## Proteins in exosomes released by human UM-UC-3 bladder cancer cells [1-164 of 1978]

Extracellular vesicles were collected from the culture medium of UM-UC-3, a human bladder carcinoma cell line, by differential ultracentrifugation with a final 120,000 × g pellet washed in PBS. The cells were grown in medium supplemented with fetal bovine serum that had been depleted of its own vesicles. The vesicle proteins were digested and measured by label-free mass spectrometry.

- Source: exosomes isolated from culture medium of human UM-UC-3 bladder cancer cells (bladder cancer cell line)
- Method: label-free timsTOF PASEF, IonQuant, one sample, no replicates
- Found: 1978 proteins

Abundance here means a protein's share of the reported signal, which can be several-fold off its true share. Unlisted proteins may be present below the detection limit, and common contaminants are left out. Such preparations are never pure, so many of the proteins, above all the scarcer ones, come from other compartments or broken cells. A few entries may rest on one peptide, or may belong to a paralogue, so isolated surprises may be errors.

1. ACTB (Actin, cytoplasmic 1) [2.1%, annotated in: cytoplasm and cytoskeleton]
2. ANXA2 (Annexin A2) [1.8%, annotated in: secreted and extracellular space]
3. ACTBL2 (Beta-actin-like protein 2) [1.8%, annotated in: cytoplasm and cytoskeleton]
4. ACT [1.6%]
5. FN1 (Fibronectin) [1.3%, annotated in: secreted and extracellular space]
6. GAPDH (Glyceraldehyde-3-phosphate dehydrogenase) [1.1%, annotated in: cytoplasm and cytosol]
7. EEF1A2 (Elongation factor 1-alpha 2) [1.1%, annotated in: endoplasmic reticulum]
8. EEF1A1 (Elongation factor 1-alpha 1) [1.1%, annotated in: cytoplasm and nucleus]
9. TUBA1B (Tubulin alpha-1B chain) [1.1%, annotated in: cytoplasm and cytoskeleton]
10. TUBA4A (Tubulin alpha-4A chain) [1.1%, annotated in: cytoplasm and cytoskeleton]
11. PTI-1 [0.92%]
12. HSPA8 (Heat shock cognate 71 kDa protein) [0.86%, annotated in: cytoplasm and melanosome]
13. TUBB (Tubulin beta chain) [0.81%, annotated in: cytoplasm and cytoskeleton]
14. UBC (Polyubiquitin-C) [0.78%, annotated in: cytoplasm and nucleus]
15. HNRNPR (Heterogeneous nuclear ribonucleoprotein R) [0.77%, annotated in: nucleus and microsome]
16. HSPA2 (Heat shock-related 70 kDa protein 2) [0.75%, annotated in: cytoplasm and cytoskeleton]
17. TUBB1 (Tubulin beta-1 chain) [0.74%, annotated in: cytoplasm and cytoskeleton]
18. TUBB2A (Tubulin beta-2A chain) [0.66%, annotated in: cytoplasm and cytoskeleton]
19. ITGB1 (Integrin beta-1) [0.63%, annotated in: cell membrane and cell projection]
20. TUBB4B (Tubulin beta-4B chain) [0.63%, annotated in: cytoplasm and cytoskeleton]
21. HSPA5 (Endoplasmic reticulum chaperone BiP) [0.62%, annotated in: endoplasmic reticulum and melanosome]
22. TUBB3 (Tubulin beta-3 chain) [0.62%, annotated in: cytoplasm and cytoskeleton]
23. TUBB6 (Tubulin beta-6 chain) [0.61%, annotated in: cytoplasm and cytoskeleton]
24. STRAP (Serine-threonine kinase receptor-associated protein) [0.54%, annotated in: cytoplasm and nucleus]
25. NT5E (5'-nucleotidase) [0.51%, annotated in: cell membrane]
26. ENO1 (Alpha-enolase) [0.47%, annotated in: cytoplasm and cell membrane]
27. ANXA5 (Annexin A5) [0.46%]
28. GNAI2 (Guanine nucleotide-binding protein G(i) subunit alpha-2) [0.46%, annotated in: cytoplasm and cytoskeleton]
29. ANXA1 (Annexin A1) [0.45%, annotated in: nucleus and cytoplasm]
30. CDCP1 (CUB domain-containing protein 1) [0.44%, annotated in: cell membrane and secreted]
31. GNAI3 (Guanine nucleotide-binding protein G(i) subunit alpha-3) [0.43%, annotated in: cytoplasm and cell membrane]
32. HSP90AA1 (Heat shock protein HSP 90-alpha) [0.41%, annotated in: nucleus and cytoplasm]
33. HSP90AB1 (Heat shock protein HSP 90-beta) [0.41%, annotated in: cytoplasm and melanosome]
34. YWHAE (14-3-3 protein epsilon) [0.4%, annotated in: nucleus and cytoplasm]
35. GNAI1 (Guanine nucleotide-binding protein G(i) subunit alpha-1) [0.39%, annotated in: nucleus and cytoplasm]
36. ATP1A1 (Sodium/potassium-transporting ATPase subunit alpha-1) [0.39%, annotated in: cell membrane and basolateral cell membrane]
37. EZR (Ezrin) [0.38%, annotated in: apical cell membrane and cell projection]
38. RDX (Radixin) [0.38%, annotated in: cell membrane and cytoplasm]
39. GNB1 (Guanine nucleotide-binding protein G(I)/G(S)/G(T) subunit beta-1) [0.38%]
40. PSMD2 (26S proteasome non-ATPase regulatory subunit 2) [0.38%]
41. KRT19 (Keratin, type I cytoskeletal 19) [0.38%]
42. CD44 (CD44 antigen) [0.37%, annotated in: cell membrane and cell projection]
43. CLTC (Clathrin heavy chain 1) [0.37%, annotated in: cytoplasmic vesicle membrane and membrane]
44. ITGA3 (Integrin alpha-3) [0.36%, annotated in: cell membrane and cell projection]
45. YWHAZ (14-3-3 protein zeta/delta) [0.35%, annotated in: cytoplasm and melanosome]
46. GNAS [0.34%]
47. SDCBP (Syntenin-1) [0.34%, annotated in: cell junction and focal adhesion]
48. CFL1 (Cofilin-1) [0.33%, annotated in: nucleus and cytoplasm]
49. CD9 (CD9 antigen) [0.33%, annotated in: cell membrane and membrane]
50. USO1 (General vesicular transport factor p115) [0.33%, annotated in: cytoplasm and cytosol]
51. RAP1B (Ras-related protein Rap-1b) [0.32%, annotated in: cell membrane and cytoplasm]
52. KRT8 (Keratin, type II cytoskeletal 8) [0.32%, annotated in: cytoplasm and nucleus]
53. CALM1 (Calmodulin-1) [0.31%, annotated in: cytoplasm and cytoskeleton]
54. LDHB (L-lactate dehydrogenase B chain) [0.31%, annotated in: cytoplasm and mitochondrion]
55. RAB1A (Ras-related protein Rab-1A) [0.31%, annotated in: Golgi and endoplasmic reticulum]
56. GNB4 (Guanine nucleotide-binding protein subunit beta-4) [0.3%]
57. ANXA11 (Annexin A11) [0.3%, annotated in: cytoplasm and melanosome]
58. YWHAH (14-3-3 protein eta) [0.3%]
59. PFN1 (Profilin-1) [0.29%, annotated in: cytoplasm and cytoskeleton]
60. RAB10 (Ras-related protein Rab-10) [0.28%, annotated in: cytoplasmic vesicle membrane and Golgi]
61. SLC1A5 (Neutral amino acid transporter B(0)) [0.28%, annotated in: cell membrane and melanosome]
62. GCN1 (Stalled ribosome sensor GCN1) [0.28%, annotated in: cytoplasm]
63. HSPA1A (Heat shock 70 kDa protein 1A) [0.28%, annotated in: cytoplasm and nucleus]
64. PKM (Pyruvate kinase PKM) [0.28%, annotated in: cytoplasm and nucleus]
65. ATP1B3 (Sodium/potassium-transporting ATPase subunit beta-3) [0.27%, annotated in: apical cell membrane and basolateral cell membrane]
66. MVP (Major vault protein) [0.26%, annotated in: cytoplasm and nucleus]
67. RAB8B (Ras-related protein Rab-8B) [0.26%, annotated in: cell membrane and cytoplasmic vesicle]
68. H4-16 [0.26%]
69. PKM2 [0.25%]
70. FOXK1 (Forkhead box protein K1) [0.25%, annotated in: nucleus and cytoplasm]
71. S100A10 (Protein S100-A10) [0.25%]
72. RAP1A (Ras-related protein Rap-1A) [0.25%, annotated in: cell membrane and cytoplasm]
73. RAB8A (Ras-related protein Rab-8A) [0.25%, annotated in: cell membrane and Golgi]
74. YWHAQ (14-3-3 protein theta) [0.24%, annotated in: cytoplasm]
75. ATP5F1B (ATP synthase F(1) complex subunit beta, mitochondrial) [0.23%, annotated in: mitochondrion]
76. H2BC12 (Histone H2B type 1-K) [0.23%, annotated in: nucleus and chromosome]
77. KRT18 (Keratin, type I cytoskeletal 18) [0.23%, annotated in: nucleus and cytoplasm]
78. H2BC11 (Histone H2B type 1-J) [0.23%, annotated in: nucleus and chromosome]
79. MYH9 (Myosin-9) [0.23%, annotated in: cytoplasm and cytoskeleton]
80. CPNE3 (Copine-3) [0.23%, annotated in: nucleus and cytoplasm]
81. YWHAB (14-3-3 protein beta/alpha) [0.22%, annotated in: cytoplasm and melanosome]
82. RAB7A (Ras-related protein Rab-7a) [0.22%, annotated in: cytoplasmic vesicle and phagosome membrane]
83. BSG (Basigin) [0.22%, annotated in: melanosome and cell membrane]
84. PDCD6 (Programmed cell death protein 6) [0.21%, annotated in: endoplasmic reticulum and cytoplasmic vesicle]
85. PPIA (Peptidyl-prolyl cis-trans isomerase A) [0.21%, annotated in: cytoplasm and secreted]
86. YWHAG (14-3-3 protein gamma) [0.21%, annotated in: cytoplasm and cytosol]
87. TPI1 (Triosephosphate isomerase) [0.21%, annotated in: cytoplasm]
88. PPIB (Peptidyl-prolyl cis-trans isomerase B) [0.21%, annotated in: virion and endoplasmic reticulum]
89. SLC3A2 (Amino acid transporter heavy chain SLC3A2) [0.2%, annotated in: apical cell membrane and cell membrane]
90. CD81 (CD81 antigen) [0.2%, annotated in: cell membrane and basolateral cell membrane]
91. ENO3 (Beta-enolase) [0.2%, annotated in: cytoplasm]
92. SLC2A1 (Solute carrier family 2, facilitated glucose transporter member 1) [0.2%, annotated in: cell membrane and melanosome]
93. ENO2 (Gamma-enolase) [0.2%, annotated in: cytoplasm and cell membrane]
94. CPNE8 (Copine-8) [0.2%]
95. GAPD [0.2%]
96. TFRC (Transferrin receptor protein 1) [0.2%, annotated in: cell membrane and melanosome]
97. LDHA (L-lactate dehydrogenase A chain) [0.19%, annotated in: cytoplasm]
98. HSP90AB4P (Putative heat shock protein HSP 90-beta 4) [0.19%, annotated in: cytoplasm]
99. RAB11B (Ras-related protein Rab-11B) [0.19%, annotated in: recycling endosome membrane and cytoplasmic vesicle]
100. CANX (Calnexin) [0.19%, annotated in: endoplasmic reticulum and mitochondrion]
101. ALDOA (Fructose-bisphosphate aldolase A) [0.18%, annotated in: cytoplasm and myofibril]
102. CD63 (CD63 antigen) [0.18%, annotated in: cell membrane and lysosome]
103. PRDX1 (Peroxiredoxin-1) [0.18%, annotated in: cytoplasm and melanosome]
104. ANXA6 (Annexin A6) [0.18%, annotated in: cytoplasm and melanosome]
105. STOM (Stomatin) [0.18%, annotated in: cell membrane and cytoplasm]
106. MARCKS (Myristoylated alanine-rich C-kinase substrate) [0.18%, annotated in: cell membrane and cytoplasm]
107. F13A1 (Coagulation factor XIII A chain) [0.18%, annotated in: cytoplasm and secreted]
108. ATP2B4 (Plasma membrane calcium-transporting ATPase 4) [0.17%, annotated in: cell membrane and cell projection]
109. HSPA13 (Heat shock 70 kDa protein 13) [0.17%, annotated in: microsome and endoplasmic reticulum]
110. TMSB10 (Thymosin beta-10) [0.17%, annotated in: cytoplasm and cytoskeleton]
111. CLIC1 (Chloride intracellular channel protein 1) [0.17%, annotated in: nucleus and cytoplasm]
112. ITGA5 (Integrin alpha-5) [0.17%, annotated in: cell membrane and cell junction]
113. VDAC1 (Non-selective voltage-gated ion channel VDAC1) [0.17%, annotated in: mitochondrion and cell membrane]
114. NSUN2 (RNA cytosine C(5)-methyltransferase NSUN2) [0.17%, annotated in: nucleus and nucleolus]
115. MYO1C (Unconventional myosin-Ic) [0.17%, annotated in: cytoplasm and nucleus]
116. PCBP2 (Poly(rC)-binding protein 2) [0.16%, annotated in: nucleus and cytoplasm]
117. YES1 (Tyrosine-protein kinase Yes) [0.16%, annotated in: cell membrane and cytoplasm]
118. RAB13 (Ras-related protein Rab-13) [0.16%, annotated in: cell membrane and cytoplasmic vesicle membrane]
119. RAB35 (Ras-related protein Rab-35) [0.16%, annotated in: cell membrane and membrane]
120. RPS2 (Small ribosomal subunit protein uS5) [0.16%, annotated in: cytoplasm and nucleus]
121. S100A11 (Protein S100-A11) [0.16%, annotated in: cytoplasm and nucleus]
122. SRI (Sorcin) [0.16%, annotated in: cytoplasm and sarcoplasmic reticulum membrane]
123. MFGE8 (Lactadherin) [0.15%, annotated in: membrane and secreted]
124. RAB14 (Ras-related protein Rab-14) [0.15%, annotated in: recycling endosome and early endosome membrane]
125. EEF2 (Elongation factor 2) [0.15%, annotated in: cytoplasm and nucleus]
126. MYH10 (Myosin-10) [0.15%, annotated in: cell projection and lamellipodium]
127. FLNA (Filamin-A) [0.15%, annotated in: cytoplasm and cell cortex]
128. PRKDC (DNA-dependent protein kinase catalytic subunit) [0.15%, annotated in: nucleus and nucleolus]
129. VIM (Vimentin) [0.15%, annotated in: cytoplasm and cytoskeleton]
130. RPL10A (Large ribosomal subunit protein uL1) [0.15%, annotated in: cytoplasm]
131. HSP90B1 (Endoplasmin) [0.15%, annotated in: endoplasmic reticulum and sarcoplasmic reticulum lumen]
132. CPNE2 (Copine-2) [0.14%, annotated in: cytoplasm and nucleus]
133. BASP1 (Brain acid soluble protein 1) [0.14%, annotated in: cell membrane and cell projection]
134. ITGB3 (Integrin beta-3) [0.14%, annotated in: cell membrane and cell projection]
135. HMGB1 (High mobility group protein B1) [0.14%, annotated in: nucleus and chromosome]
136. HLA-A (HLA class I histocompatibility antigen, A alpha chain) [0.14%, annotated in: cell membrane and endoplasmic reticulum]
137. RARS1 (Arginine--tRNA ligase, cytoplasmic) [0.14%, annotated in: cytoplasm and cytosol]
138. ATP2B1 (Plasma membrane calcium-transporting ATPase 1) [0.14%, annotated in: cell membrane and basolateral cell membrane]
139. EIF4A1 (Eukaryotic initiation factor 4A-I) [0.14%, annotated in: cytoplasm and perinuclear region]
140. ARF3 (ADP-ribosylation factor 3) [0.14%, annotated in: Golgi and cytoplasm]
141. C4A (Complement C4-A) [0.14%, annotated in: secreted and synapse]
142. PFKP (ATP-dependent 6-phosphofructokinase, platelet type) [0.14%, annotated in: cytoplasm]
143. ITGA6 (Integrin alpha-6) [0.14%, annotated in: cell membrane]
144. TMSB4X (Thymosin beta-4) [0.14%, annotated in: cytoplasm and cytoskeleton]
145. SUB1 (Activated RNA polymerase II transcriptional coactivator p15) [0.13%, annotated in: nucleus]
146. SFN (14-3-3 protein sigma) [0.13%, annotated in: cytoplasm and nucleus]
147. SLC38A2 (Sodium-coupled neutral amino acid symporter 2) [0.13%, annotated in: cell membrane]
148. IL13RA2 (Interleukin-13 receptor subunit alpha-2) [0.13%, annotated in: cell membrane]
149. SLC16A3 (Monocarboxylate transporter 4) [0.13%, annotated in: cell membrane and basolateral cell membrane]
150. ERP29 (Endoplasmic reticulum resident protein 29) [0.13%, annotated in: endoplasmic reticulum and melanosome]
151. GNG12 (Guanine nucleotide-binding protein G(I)/G(S)/G(O) subunit gamma-12) [0.13%, annotated in: cell membrane]
152. RAB4A (Ras-related protein Rab-4A) [0.13%, annotated in: membrane and cytoplasm]
153. EPHA2 (Ephrin type-A receptor 2) [0.13%, annotated in: cell membrane and cell projection]
154. EIF4A2 (Eukaryotic initiation factor 4A-II) [0.13%]
155. ANXA7 (Annexin A7) [0.13%]
156. RAN (GTP-binding nuclear protein Ran) [0.13%, annotated in: nucleus and cytoplasm]
157. RAB3D (Ras-related protein Rab-3D) [0.13%, annotated in: cell membrane]
158. RAB12 (Ras-related protein Rab-12) [0.13%, annotated in: recycling endosome membrane and lysosome]
159. NPM1 (Nucleophosmin) [0.13%, annotated in: nucleus and nucleolus]
160. SRSF1 (Serine/arginine-rich splicing factor 1) [0.12%, annotated in: cytoplasm and nucleus]
161. SLC25A5 (ADP/ATP translocase 2) [0.12%, annotated in: mitochondrion and membrane]
162. PCBP1 (Poly(rC)-binding protein 1) [0.12%, annotated in: nucleus and cytoplasm]
163. RPS16 (Small ribosomal subunit protein uS9) [0.12%, annotated in: cytoplasm and nucleus]
164. THBS1 (Thrombospondin-1) [0.12%, annotated in: secreted and cell surface]

Classic vesicle cargo ranks high, including the tetraspanin CD9, syntenin-1 (SDCBP), CD44, integrins beta-1 and alpha-3 and annexins, alongside abundant cytoskeletal and chaperone proteins. Fibronectin is near the top, and some of it may come from bovine serum carried over from the medium rather than from the cells.